# CG31075 (Uncharacterized protein, isoform A), Drosophila melanogaster

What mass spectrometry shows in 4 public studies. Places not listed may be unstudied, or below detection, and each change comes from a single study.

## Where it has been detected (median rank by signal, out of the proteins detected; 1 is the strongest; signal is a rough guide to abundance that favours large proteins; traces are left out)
- S2R+ cells  no. 410 of 4200 (1 study)
- whole body  no. 360 of 3100 (1 study)
- trachea  no. 420 of 700 (1 study)
- male accessory gland  no. 820 of 1500 (1 study)